## Nuclear pore-enriched fraction from untreated human DLD-1 cells with degron-tagged TPR (rows 1–397 of 1588)

DLD-1 is a human colorectal cancer cell line. Here both alleles of TPR, the large coiled-coil protein that forms the basket on the nuclear side of the pore, were fused to an auxin-inducible degron; these cells received no auxin, so TPR is intact. The pore-enriched material is what remains after Triton X-100/SDS extraction and RNase treatment, eluted with the detergent Empigen.

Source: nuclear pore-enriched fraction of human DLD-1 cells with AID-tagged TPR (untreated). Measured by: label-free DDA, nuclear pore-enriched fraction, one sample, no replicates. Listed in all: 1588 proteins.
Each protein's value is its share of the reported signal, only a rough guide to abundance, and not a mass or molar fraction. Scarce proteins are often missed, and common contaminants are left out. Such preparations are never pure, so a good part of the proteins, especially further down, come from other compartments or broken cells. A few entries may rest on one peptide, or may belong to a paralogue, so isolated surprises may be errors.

PLEC [Q15149]  68000 ppm, known location: cytoplasm and cytoskeleton
LMNA [P02545]  53000 ppm, known location: nucleus and nucleoplasm
GAPDH [P04406]  46000 ppm, known location: cytoplasm and cytosol
AHNAK [Q09666]  29000 ppm, known location: nucleus
RCC2 [Q9P258]  27000 ppm, known location: nucleus and nucleolus
DSP [P15924]  24000 ppm, known location: cell junction and desmosome
SFPQ [P23246]  23000 ppm, known location: nucleus and cytoplasm
NONO [Q15233]  22000 ppm, known location: nucleus and nucleolus
HNRNPA3 [P51991]  17000 ppm, known location: nucleus
HNRNPC [P07910]  16000 ppm, known location: nucleus
PARP1 [P09874]  16000 ppm, known location: chromosome and nucleus
LMNB1 [P20700]  15000 ppm, known location: nucleus
NPM1 [P06748]  14000 ppm, known location: nucleus and nucleolus
HNRNPA1 [P09651]  13000 ppm, known location: nucleus and cytoplasm
HNRNPL [P14866]  12000 ppm, known location: nucleus and nucleoplasm
DDX5 [P17844]  12000 ppm, known location: nucleus and nucleolus
LRWD1 [Q9UFC0]  12000 ppm, known location: nucleus and chromosome
SPTBN1 [Q01082]  11000 ppm, known location: cytoplasm and cytoskeleton
HNRNPA2B1 [P22626]  10000 ppm, known location: nucleus and nucleoplasm
PPL [O60437]  9500 ppm, known location: cell junction and desmosome
XRCC6 [P12956]  9200 ppm, known location: nucleus and chromosome
LMNB2 [Q03252]  7700 ppm, known location: nucleus
SNRNP200 [O75643]  7500 ppm, known location: nucleus
PRPF8 [Q6P2Q9]  7200 ppm, known location: nucleus
ILF3 [Q12906]  7200 ppm, known location: nucleus and nucleolus
HNRNPR [O43390]  7100 ppm, known location: nucleus and microsome
HNRNPU [Q00839]  6900 ppm, known location: nucleus and chromosome
NOP56 [O00567]  6800 ppm, known location: nucleus and nucleolus
SYNCRIP [O60506]  6600 ppm, known location: cytoplasm and microsome
DDX17 [Q92841]  6500 ppm, known location: nucleus and nucleolus
SPTAN1 [Q13813]  6500 ppm, known location: cytoplasm and cytoskeleton
MYH9 [P35579]  6500 ppm, known location: cytoplasm and cytoskeleton
SEPTIN9 [Q9UHD8]  6400 ppm, known location: cytoplasm and cytoskeleton
CORO1C [Q9ULV4]  5300 ppm, known location: cell membrane and cell projection
KHDRBS1 [Q07666]  5100 ppm, known location: nucleus and cytoplasm
EFTUD2 [Q15029]  5100 ppm, known location: nucleus
LIMA1 [Q9UHB6]  4900 ppm, known location: cytoplasm and cell junction
FUS [P35637]  4600 ppm, known location: nucleus
PRPF19 [Q9UMS4]  4300 ppm, known location: nucleus and nucleoplasm
LMO7 [Q8WWI1]  4000 ppm
CTTN [Q14247]  3900 ppm, known location: cytoplasm and cytoskeleton
TOP2A [P11388]  3800 ppm, known location: cytoplasm and nucleus
HNRNPA0 [Q13151]  3600 ppm, known location: nucleus
TUBB [P07437]  3500 ppm, known location: cytoplasm and cytoskeleton
ILF2 [Q12905]  3500 ppm, known location: nucleus and nucleolus
MISP [Q8IVT2]  3500 ppm, known location: cell junction and focal adhesion
PTBP1 [P26599]  3400 ppm, known location: nucleus
PRPF6 [O94906]  3400 ppm, known location: nucleus and nucleoplasm
SMCHD1 [A6NHR9]  3300 ppm, known location: chromosome
DDX21 [Q9NR30]  3100 ppm, known location: nucleus and nucleolus
RBM14 [Q96PK6]  3100 ppm, known location: nucleus and nucleolus
PCNA [P12004]  3100 ppm, known location: nucleus
PPIB [P23284]  3000 ppm, known location: virion and endoplasmic reticulum
JUP [P14923]  3000 ppm, known location: cell junction and adherens junction
BUB3 [O43684]  2900 ppm, known location: nucleus and chromosome
TJP1 [Q07157]  2800 ppm, known location: cell membrane and cell junction
DSG2 [Q14126]  2800 ppm, known location: cell membrane and cell junction
TMPO [ENSG00000120802]  2800 ppm
ACIN1 [Q9UKV3]  2800 ppm, known location: nucleus and nucleoplasm
SRSF3 [P84103]  2800 ppm, known location: nucleus and cytoplasm
CHD4 [Q14839]  2800 ppm, known location: nucleus and cytoplasm
HSPA8 [P11142]  2700 ppm, known location: cytoplasm and melanosome
MCM3 [P25205]  2700 ppm, known location: nucleus and chromosome
PKP2 [Q99959]  2700 ppm, known location: nucleus and cell junction
ACTG1 [P63261]  2600 ppm, known location: cytoplasm and cytoskeleton
DHX15 [O43143]  2600 ppm, known location: nucleus and nucleolus
ARPC1B [O15143]  2600 ppm, known location: cytoplasm and cytoskeleton
DHX9 [Q08211]  2500 ppm, known location: nucleus and nucleoplasm
THRAP3 [Q9Y2W1]  2500 ppm, known location: nucleus and nucleoplasm
RALY [Q9UKM9]  2500 ppm, known location: nucleus
ACTR2 [P61160]  2400 ppm, known location: cytoplasm and cytoskeleton
CAPZA1 [P52907]  2400 ppm, known location: cytoplasm and cytoskeleton
CAPZB [P47756]  2400 ppm, known location: cytoplasm and cytoskeleton
CRYZ [Q08257]  2400 ppm, known location: cytoplasm
HMGB2 [P26583]  2300 ppm, known location: nucleus and chromosome
SEPTIN11 [Q9NVA2]  2300 ppm, known location: cytoplasm and cytoskeleton
NOP2 [P46087]  2300 ppm, known location: nucleus and nucleolus
HSPA5 [P11021]  2300 ppm, known location: endoplasmic reticulum and melanosome
SRRM2 [Q9UQ35]  2300 ppm, known location: nucleus
ACTR3 [P61158]  2300 ppm, known location: cytoplasm and cytoskeleton
NOLC1 [Q14978]  2300 ppm, known location: nucleus and nucleolus
TCOF1 [Q13428]  2300 ppm, known location: nucleus and nucleolus
PSIP1 [O75475]  2300 ppm, known location: nucleus
SEPTIN7 [Q16181]  2200 ppm, known location: cytoplasm and chromosome
RBMX [P38159]  2200 ppm, known location: nucleus
EZR [P15311]  2200 ppm, known location: apical cell membrane and cell projection
MAP4 [P27816]  2200 ppm, known location: cytoplasm and cytoskeleton
SF3B3 [Q15393]  2100 ppm, known location: nucleus
ACTB [P60709]  2100 ppm, known location: cytoplasm and cytoskeleton
MYO1C [O00159]  2100 ppm, known location: cytoplasm and nucleus
ALDOA [P04075]  2100 ppm, known location: cytoplasm and myofibril
WDR36 [ENSG00000134987]  2100 ppm
CORO1B [Q9BR76]  2000 ppm, known location: cytoplasm and cytoskeleton
MCM4 [P33991]  2000 ppm, known location: nucleus and chromosome
PRPF40A [O75400]  2000 ppm, known location: nucleus
MYO1B [O43795]  2000 ppm
PSPC1 [Q8WXF1]  2000 ppm, known location: nucleus and nucleolus
TAF15 [Q92804]  2000 ppm, known location: nucleus and cytoplasm
MCM6 [Q14566]  2000 ppm, known location: nucleus and chromosome
EWSR1 [Q01844]  2000 ppm, known location: nucleus and cytoplasm
SF3B1 [O75533]  1900 ppm, known location: nucleus
TBL3 [Q12788]  1900 ppm, known location: nucleus and nucleolus
RACK1 [P63244]  1900 ppm, known location: cell membrane and cytoplasm
SUPT16H [Q9Y5B9]  1900 ppm, known location: nucleus and chromosome
FLNB [O75369]  1900 ppm, known location: cytoplasm and cell cortex
NOP58 [Q9Y2X3]  1900 ppm, known location: nucleus and nucleolus
SMC1A [Q14683]  1800 ppm, known location: nucleus and chromosome
HCFC1 [P51610]  1800 ppm, known location: cytoplasm and nucleus
FBL [P22087]  1800 ppm, known location: nucleus and nucleolus
CGN [Q9P2M7]  1800 ppm, known location: cell junction and tight junction
DNMT1 [P26358]  1800 ppm, known location: nucleus
FLNA [P21333]  1800 ppm, known location: cytoplasm and cell cortex
SAFB [Q15424]  1700 ppm, known location: nucleus
SMC3 [Q9UQE7]  1700 ppm, known location: nucleus and chromosome
SUB1 [P53999]  1700 ppm, known location: nucleus
SF3B2 [Q13435]  1700 ppm, known location: nucleus
MCM2 [P49736]  1700 ppm, known location: nucleus and chromosome
MCM7 [P33993]  1700 ppm, known location: nucleus and chromosome
SSRP1 [Q08945]  1700 ppm, known location: nucleus and nucleolus
HMGB1 [P09429]  1700 ppm, known location: nucleus and chromosome
MCM5 [P33992]  1700 ppm, known location: nucleus and chromosome
CKAP4 [Q07065]  1700 ppm, known location: endoplasmic reticulum and cell membrane
RANBP2 [P49792]  1600 ppm, known location: nucleus and nuclear pore complex
DDX23 [Q9BUQ8]  1600 ppm, known location: nucleus and chromosome
SVIL [O95425]  1600 ppm, known location: cell membrane and cytoplasm
THOC2 [Q8NI27]  1600 ppm, known location: nucleus and cytoplasm
CDC5L [Q99459]  1600 ppm, known location: nucleus and cytoplasm
RBBP7 [Q16576]  1500 ppm, known location: nucleus
RUVBL1 [Q9Y265]  1500 ppm, known location: nucleus and nucleoplasm
UHRF1 [Q96T88]  1500 ppm, known location: nucleus
RBBP4 [Q09028]  1400 ppm, known location: nucleus and chromosome
NCL [P19338]  1400 ppm, known location: nucleus and nucleolus
BCLAF1 [Q9NYF8]  1400 ppm, known location: cytoplasm and nucleus
WDR43 [Q15061]  1400 ppm, known location: nucleus and nucleolus
TJP2 [Q9UDY2]  1400 ppm, known location: cell junction and adherens junction
DDX3X [O00571]  1300 ppm, known location: cell membrane and nucleus
SEPTIN2 [Q15019]  1300 ppm, known location: cytoplasm and cytoskeleton
LAD1 [O00515]  1300 ppm, known location: secreted and extracellular space
ARID1A [O14497]  1300 ppm, known location: nucleus
SNW1 [Q13573]  1300 ppm, known location: nucleus
DDX1 [Q92499]  1300 ppm, known location: nucleus and cytoplasm
SNRNP40 [Q96DI7]  1300 ppm, known location: nucleus
RAE1 [P78406]  1300 ppm, known location: cytoplasm and nucleus
SMARCC1 [Q92922]  1300 ppm, known location: nucleus and cytoplasm
RRP9 [O43818]  1200 ppm, known location: nucleus and nucleolus
SMARCA5 [O60264]  1200 ppm, known location: nucleus and chromosome
APEX1 [P27695]  1200 ppm, known location: nucleus and nucleolus
TOP1 [P11387]  1200 ppm, known location: nucleus and nucleolus
MPRIP [Q6WCQ1]  1200 ppm, known location: cytoplasm and cytoskeleton
STAG2 [Q8N3U4]  1100 ppm, known location: nucleus and chromosome
RNPS1 [Q15287]  1100 ppm, known location: nucleus and cytoplasm
NUP133 [Q8WUM0]  1100 ppm, known location: nucleus and nuclear pore complex
WDR3 [Q9UNX4]  1100 ppm, known location: nucleus and nucleolus
NUP98 [P52948]  1100 ppm, known location: nucleus and nuclear pore complex
PWP2 [Q15269]  1100 ppm, known location: nucleus and nucleolus
HNRNPK [P61978]  1100 ppm, known location: cytoplasm and nucleus
SMU1 [Q2TAY7]  1100 ppm, known location: cytoplasm and nucleus
TOP2B [Q02880]  1100 ppm, known location: nucleus and nucleolus
EIF2A [Q9BY44]  1100 ppm
LUZP1 [Q86V48]  1100 ppm, known location: cytoplasm and cytoskeleton
SRRM1 [Q8IYB3]  1100 ppm, known location: nucleus
RPSA [P08865]  1000 ppm, known location: cell membrane and cytoplasm
USP39 [Q53GS9]  1000 ppm, known location: nucleus
ARPC1A [Q92747]  1000 ppm, known location: cytoplasm and cytoskeleton
ALDH18A1 [P54886]  990 ppm, known location: mitochondrion
SAFB2 [Q14151]  960 ppm, known location: cytoplasm and nucleus
MTA2 [O94776]  950 ppm, known location: nucleus
KIF2A [O00139]  950 ppm, known location: cytoplasm and cytoskeleton
THOC1 [Q96FV9]  950 ppm, known location: nucleus and nucleoplasm
CPSF1 [Q10570]  940 ppm, known location: nucleus and nucleoplasm
CD2AP [Q9Y5K6]  930 ppm, known location: cytoplasm and cytoskeleton
NUP214 [P35658]  920 ppm, known location: nucleus and nuclear pore complex
RBM25 [P49756]  920 ppm, known location: nucleus and cytoplasm
PNN [Q9H307]  910 ppm, known location: nucleus and cell junction
UBTF [P17480]  910 ppm, known location: nucleus and nucleolus
BAIAP2 [Q9UQB8]  910 ppm, known location: cytoplasm and membrane
HSD17B4 [P51659]  900 ppm, known location: peroxisome
DEK [P35659]  890 ppm, known location: nucleus
RTCB [Q9Y3I0]  880 ppm, known location: nucleus and cytoplasm
SART1 [O43290]  870 ppm, known location: nucleus
DRG1 [Q9Y295]  850 ppm, known location: nucleus and cytoplasm
NUP93 [Q8N1F7]  850 ppm, known location: nucleus and nuclear pore complex
MYH10 [P35580]  840 ppm, known location: cell projection and lamellipodium
RRBP1 [Q9P2E9]  840 ppm, known location: endoplasmic reticulum
DKC1 [O60832]  830 ppm, known location: nucleus and nucleolus
RECQL [P46063]  830 ppm, known location: nucleus
UTP4 [Q969X6]  830 ppm, known location: nucleus and nucleolus
KTN1 [Q86UP2]  830 ppm, known location: endoplasmic reticulum
SAP18 [O00422]  820 ppm, known location: nucleus and cytoplasm
MYO1D [O94832]  810 ppm, known location: cytoplasm and perikaryon
PLRG1 [O43660]  810 ppm, known location: nucleus
PRPF4 [O43172]  800 ppm, known location: nucleus
ACTL6A [O96019]  790 ppm, known location: nucleus
CNN3 [Q15417]  780 ppm
WDR75 [Q8IWA0]  780 ppm, known location: nucleus and nucleolus
CBX5 [P45973]  780 ppm, known location: nucleus and chromosome
MDH2 [P40926]  760 ppm, known location: mitochondrion
EIF5B [O60841]  760 ppm, known location: cytoplasm
EPRS1 [P07814]  750 ppm, known location: cytoplasm and cytosol
MACF1 [Q9UPN3]  750 ppm, known location: cytoplasm and cytoskeleton
WDR5 [P61964]  750 ppm, known location: nucleus
ZFR [Q96KR1]  740 ppm, known location: nucleus and cytoplasm
GPRC5A [Q8NFJ5]  740 ppm, known location: cell membrane and cytoplasmic vesicle membrane
ABCF1 [Q8NE71]  730 ppm, known location: cytoplasm and nucleus
IK [Q13123]  720 ppm, known location: nucleus and nucleoplasm
NT5E [P21589]  710 ppm, known location: cell membrane
PKM [P14618]  710 ppm, known location: cytoplasm and nucleus
DYNC1H1 [Q14204]  700 ppm, known location: cytoplasm and cytoskeleton
RAD50 [Q92878]  700 ppm, known location: nucleus and chromosome
WDR33 [Q9C0J8]  690 ppm, known location: nucleus
RCC1 [P18754]  690 ppm, known location: nucleus and chromosome
SMARCC2 [Q8TAQ2]  680 ppm, known location: nucleus
RBM39 [Q14498]  680 ppm, known location: nucleus
POF1B [Q8WVV4]  670 ppm, known location: cell junction and tight junction
CIRBP [Q14011]  660 ppm, known location: nucleus and nucleoplasm
MYH14 [Q7Z406]  660 ppm
ADD1 [P35611]  660 ppm, known location: cytoplasm and cytoskeleton
UACA [Q9BZF9]  650 ppm, known location: nucleus and cytoplasm
ADNP [Q9H2P0]  650 ppm, known location: nucleus and chromosome
MTHFD1 [P11586]  640 ppm, known location: cytoplasm
METAP1 [P53582]  640 ppm, known location: cytoplasm
VRK1 [Q99986]  640 ppm, known location: nucleus and cytoplasm
MPHOSPH10 [O00566]  630 ppm, known location: nucleus and nucleolus
GATAD2A [Q86YP4]  630 ppm, known location: nucleus and chromosome
PDCD11 [Q14690]  620 ppm, known location: nucleus and nucleolus
MTREX [P42285]  610 ppm, known location: nucleus and nucleoplasm
UTP15 [Q8TED0]  610 ppm, known location: nucleus and nucleolus
NUP54 [Q7Z3B4]  600 ppm, known location: nucleus and nuclear pore complex
HNRNPLL [Q8WVV9]  600 ppm
NUP62 [P37198]  600 ppm, known location: nucleus and nuclear pore complex
MRE11 [P49959]  590 ppm, known location: nucleus and chromosome
PPP1R12A [O14974]  580 ppm, known location: cytoplasm and cytoskeleton
DDB1 [Q16531]  580 ppm, known location: cytoplasm and nucleus
FKBP3 [Q00688]  580 ppm, known location: nucleus
NUP160 [Q12769]  580 ppm, known location: nucleus and nuclear pore complex
TP53BP1 [Q12888]  570 ppm, known location: nucleus and chromosome
SMARCE1 [Q969G3]  570 ppm, known location: nucleus
SNRNP70 [P08621]  570 ppm, known location: nucleus and nucleoplasm
DNM2 [P50570]  570 ppm, known location: cytoplasm and cytoskeleton
RANGAP1 [P46060]  570 ppm, known location: cytoplasm and nucleus
NIP7 [Q9Y221]  560 ppm, known location: nucleus and nucleolus
EVPL [Q92817]  560 ppm, known location: cell junction and desmosome
HMGA1 [P17096]  560 ppm, known location: nucleus and chromosome
RUVBL2 [Q9Y230]  560 ppm, known location: nucleus and nucleoplasm
SCEL [O95171]  560 ppm, known location: cytoplasm and membrane
MYL6 [P60660]  550 ppm
KIF2C [Q99661]  540 ppm, known location: cytoplasm and cytoskeleton
FEN1 [P39748]  540 ppm, known location: nucleus and nucleolus
MAP7 [Q14244]  540 ppm, known location: cytoplasm and perinuclear region
SUPT6H [Q7KZ85]  540 ppm, known location: nucleus
U2SURP [O15042]  530 ppm, known location: nucleus
HNRNPAB [Q99729]  530 ppm, known location: nucleus and cytoplasm
IMPDH2 [P12268]  530 ppm, known location: cytoplasm and nucleus
TPR [P12270]  520 ppm, known location: nucleus and nuclear pore complex
LGALS8 [O00214]  520 ppm, known location: cytoplasmic vesicle and cytoplasm
ARPC5 [O15511]  510 ppm, known location: cytoplasm and cytoskeleton
PUF60 [Q9UHX1]  500 ppm, known location: nucleus
ZNF638 [Q14966]  500 ppm, known location: nucleus
THOC6 [Q86W42]  500 ppm, known location: nucleus
THOC5 [Q13769]  500 ppm, known location: nucleus and cytoplasm
CRYBG1 [Q9Y4K1]  500 ppm
ZC3H11A [O75152]  490 ppm, known location: nucleus
DDX46 [Q7L014]  490 ppm, known location: nucleus and cajal body
FAM83H [Q6ZRV2]  490 ppm, known location: cytoplasm and cytoskeleton
POLR1A [O95602]  480 ppm, known location: nucleus and nucleolus
CPSF7 [Q8N684]  480 ppm, known location: nucleus and cytoplasm
ADD3 [Q9UEY8]  480 ppm, known location: cytoplasm and cytoskeleton
PPHLN1 [Q8NEY8]  480 ppm, known location: nucleus and cytoplasm
NUP107 [P57740]  480 ppm, known location: nucleus and nuclear pore complex
NUP88 [Q99567]  480 ppm, known location: nucleus and nuclear pore complex
HDAC1 [Q13547]  480 ppm, known location: nucleus
THOC3 [Q96J01]  470 ppm, known location: nucleus
RPL3 [P39023]  470 ppm, known location: nucleus and nucleolus
SERBP1 [Q8NC51]  470 ppm, known location: cytoplasm and nucleus
SMARCA4 [P51532]  470 ppm, known location: nucleus
CSTF1 [Q05048]  470 ppm, known location: nucleus
CBX3 [Q13185]  470 ppm, known location: nucleus
CHERP [Q8IWX8]  460 ppm, known location: cytoplasm and perinuclear region
MFAP1 [P55081]  450 ppm, known location: nucleus
ZNF207 [O43670]  450 ppm, known location: nucleus and chromosome
NOL11 [Q9H8H0]  450 ppm, known location: nucleus and nucleolus
ARPC2 [O15144]  450 ppm, known location: cytoplasm and cytoskeleton
RPL6 [Q02878]  450 ppm, known location: cytoplasm and cytosol
CAPZA2 [P47755]  440 ppm
DBNL [Q9UJU6]  440 ppm, known location: cytoplasm and cytoskeleton
HNRNPD [Q14103]  440 ppm, known location: nucleus and cytoplasm
ZNF185 [O15231]  440 ppm, known location: cytoplasm and cytoskeleton
TMOD3 [Q9NYL9]  440 ppm, known location: cytoplasm and cytoskeleton
HDAC2 [Q92769]  430 ppm, known location: nucleus and cytoplasm
CPSF2 [Q9P2I0]  430 ppm, known location: nucleus
NUP37 [Q8NFH4]  430 ppm, known location: chromosome and centromere
AATF [Q9NY61]  420 ppm, known location: nucleus and nucleolus
SND1 [Q7KZF4]  410 ppm, known location: cytoplasm and nucleus
MKI67 [P46013]  410 ppm, known location: chromosome and nucleus
CEBPZ [Q03701]  400 ppm, known location: nucleus
NUP153 [P49790]  400 ppm, known location: nucleus and nuclear pore complex
FIP1L1 [Q6UN15]  390 ppm, known location: nucleus
DDX6 [P26196]  390 ppm, known location: cytoplasm and p-body
U2AF2 [P26368]  390 ppm, known location: nucleus
NXF1 [Q9UBU9]  390 ppm, known location: nucleus and nucleoplasm
PBRM1 [Q86U86]  380 ppm, known location: nucleus
NOL6 [Q9H6R4]  380 ppm, known location: nucleus and nucleolus
MED14 [O60244]  380 ppm, known location: nucleus
GTF3C4 [Q9UKN8]  380 ppm, known location: nucleus
EIF4A3 [P38919]  380 ppm, known location: nucleus and cytoplasm
NUP155 [O75694]  380 ppm, known location: nucleus and nuclear pore complex
DDX47 [Q9H0S4]  370 ppm, known location: nucleus and nucleolus
PRDX1 [Q06830]  370 ppm, known location: cytoplasm and melanosome
TPX2 [Q9ULW0]  370 ppm, known location: nucleus and cytoplasm
PNKP [Q96T60]  370 ppm, known location: nucleus and chromosome
MLLT3 [P42568]  370 ppm, known location: nucleus and chromosome
RRP15 [Q9Y3B9]  370 ppm
NUP188 [Q5SRE5]  360 ppm, known location: nucleus and nuclear pore complex
CPSF6 [Q16630]  360 ppm, known location: nucleus and nucleoplasm
RBM15 [Q96T37]  360 ppm, known location: nucleus and nucleoplasm
RAD21 [O60216]  360 ppm, known location: nucleus and chromosome
FTSJ3 [Q8IY81]  360 ppm, known location: nucleus and nucleolus
DPYSL2 [Q16555]  360 ppm, known location: cytoplasm and cytosol
SF3A1 [Q15459]  360 ppm, known location: nucleus
DARS2 [Q6PI48]  350 ppm, known location: mitochondrion
BRD2 [P25440]  350 ppm, known location: nucleus and chromosome
XRCC5 [P13010]  350 ppm, known location: nucleus and nucleolus
WDR82 [Q6UXN9]  350 ppm, known location: nucleus and chromosome
BMS1 [Q14692]  350 ppm, known location: nucleus and nucleolus
NUP35 [Q8NFH5]  350 ppm, known location: nucleus and nuclear pore complex
SEH1L [Q96EE3]  340 ppm, known location: chromosome and centromere
BAIAP2L1 [Q9UHR4]  340 ppm, known location: cytoplasm and cytoskeleton
GATAD2B [Q8WXI9]  340 ppm, known location: nucleus and chromosome
SSBP1 [Q04837]  340 ppm, known location: mitochondrion
RPS20 [P60866]  340 ppm, known location: cytoplasm
KDM1A [O60341]  340 ppm, known location: nucleus and chromosome
TRIM28 [Q13263]  340 ppm, known location: nucleus
TUBA1C [Q9BQE3]  340 ppm, known location: cytoplasm and cytoskeleton
SEPTIN10 [Q9P0V9]  340 ppm, known location: cytoplasm and cytoskeleton
DIDO1 [Q9BTC0]  340 ppm, known location: cytoplasm and nucleus
MED1 [Q15648]  330 ppm, known location: nucleus
BAZ1A [Q9NRL2]  330 ppm, known location: nucleus
PRKDC [P78527]  330 ppm, known location: nucleus and nucleolus
CHAMP1 [Q96JM3]  330 ppm, known location: nucleus and chromosome
DPF2 [Q92785]  330 ppm, known location: nucleus and cytoplasm
IMMT [Q16891]  330 ppm, known location: mitochondrion
RCL1 [Q9Y2P8]  330 ppm, known location: nucleus and nucleolus
AIMP1 [Q12904]  320 ppm, known location: nucleus and cytoplasm
GRHL2 [Q6ISB3]  320 ppm, known location: nucleus and membrane
PPIG [Q13427]  320 ppm, known location: nucleus
PPP1R10 [Q96QC0]  320 ppm, known location: nucleus and chromosome
ZC3H4 [Q9UPT8]  320 ppm, known location: chromosome
PCBP1 [Q15365]  320 ppm, known location: nucleus and cytoplasm
PDS5B [Q9NTI5]  320 ppm, known location: nucleus
TCERG1 [O14776]  320 ppm, known location: nucleus
LUC7L2 [Q9Y383]  320 ppm, known location: nucleus and nucleoplasm
NUP205 [Q92621]  320 ppm, known location: nucleus and nuclear pore complex
FARSB [Q9NSD9]  310 ppm, known location: cytoplasm
SNRPA1 [P09661]  310 ppm, known location: nucleus
XRN2 [Q9H0D6]  310 ppm, known location: nucleus and nucleolus
FXR1 [P51114]  310 ppm, known location: cytoplasm and cytoplasmic ribonucleoprotein granule
EXOSC10 [Q01780]  310 ppm, known location: cytoplasm and nucleus
RPL4 [P36578]  310 ppm, known location: cytoplasm
NAT10 [Q9H0A0]  300 ppm, known location: nucleus and nucleolus
LIG3 [P49916]  300 ppm, known location: mitochondrion and nucleus
SEC13 [P55735]  300 ppm, known location: cytoplasmic vesicle and copii-coated vesicle membrane
PRPF38A [Q8NAV1]  300 ppm, known location: nucleus
YLPM1 [P49750]  300 ppm, known location: nucleus
UTP18 [Q9Y5J1]  300 ppm, known location: nucleus and nucleolus
HNRNPM [P52272]  300 ppm, known location: nucleus and nucleolus
NUP58 [Q9BVL2]  290 ppm, known location: nucleus and nuclear pore complex
RIF1 [Q5UIP0]  290 ppm, known location: nucleus and chromosome
UTP14A [Q9BVJ6]  290 ppm, known location: nucleus and nucleolus
WTAP [Q15007]  290 ppm, known location: nucleus and nucleoplasm
SNRPC [P09234]  290 ppm, known location: nucleus
DNAJA3 [Q96EY1]  290 ppm, known location: mitochondrion and cytoplasm
PRSS23 [O95084]  280 ppm, known location: secreted
EPS8 [Q12929]  280 ppm, known location: cytoplasm and cell cortex
EIF2S2 [P20042]  280 ppm, known location: cytoplasm and cytosol
POGZ [Q7Z3K3]  280 ppm, known location: nucleus and chromosome
SRSF11 [Q05519]  280 ppm, known location: nucleus
RPL5 [P46777]  280 ppm, known location: cytoplasm and nucleus
SIN3A [Q96ST3]  280 ppm, known location: nucleus and nucleolus
SUPT5H [O00267]  280 ppm, known location: nucleus
RPS3A [P61247]  270 ppm, known location: cytoplasm and nucleus
CTNNB1 [P35222]  270 ppm, known location: cytoplasm and nucleus
PES1 [O00541]  270 ppm, known location: nucleus and nucleolus
SRSF7 [Q16629]  270 ppm, known location: nucleus and cytoplasm
QARS1 [P47897]  270 ppm, known location: cytoplasm and cytosol
ERH [P84090]  260 ppm, known location: nucleus
SF3A3 [Q12874]  260 ppm, known location: nucleus
CMAS [Q8NFW8]  260 ppm, known location: nucleus
RPL23 [P62829]  260 ppm, known location: cytoplasm
ACTN4 [O43707]  260 ppm, known location: nucleus and cytoplasm
CDH1 [P12830]  260 ppm, known location: cell junction and adherens junction
DDX39B [Q13838]  260 ppm, known location: nucleus and cytoplasm
ABLIM1 [O14639]  260 ppm, known location: cytoplasm and cytoskeleton
SMC6 [Q96SB8]  260 ppm, known location: nucleus and chromosome
CDC40 [O60508]  250 ppm, known location: nucleus
SRSF10 [O75494]  250 ppm, known location: nucleus and cytoplasm
SARG [Q9BW04]  250 ppm, known location: cytoplasm
RBM8A [Q9Y5S9]  250 ppm, known location: nucleus and cytoplasm

Plectin and lamin A/C lead the list, followed by GAPDH, AHNAK and a broad set of RNA-processing proteins: hnRNPs, paraspeckle proteins SFPQ and NONO, and U5 snRNP components (PRPF8, SNRNP200, EFTUD2). This reflects a detergent-resistant nuclear and cytoskeletal residue rather than pure pores, so most nucleoporins sit below these proteins.